Dental plaque metabolites in caries-active versus caries-free adults before treatment

This comparison sets supragingival plaque from adults with active caries against plaque from caries-free adults, both sampled before any study toothpaste was used. Plaque was scraped from several teeth and its polar metabolites were measured by reversed-phase LC-MS in positive ion mode.

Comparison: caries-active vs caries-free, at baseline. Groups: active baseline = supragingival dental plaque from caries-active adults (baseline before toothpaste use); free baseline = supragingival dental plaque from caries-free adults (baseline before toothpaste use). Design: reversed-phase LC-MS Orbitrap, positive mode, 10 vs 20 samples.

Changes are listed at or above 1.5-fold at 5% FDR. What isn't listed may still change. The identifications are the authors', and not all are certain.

Of 100 compounds tested, 1 was higher and none lower in “active baseline” than in “free baseline”.

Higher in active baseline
Phenethylamine	5.3-fold, 9/10 agree

Phenethylamine stands out; it is produced when bacteria decarboxylate phenylalanine, and it is also elevated in caries-active plaque at the 12-week visit. Its rise may reflect differences in the bacterial community or in dietary intake rather than caries itself.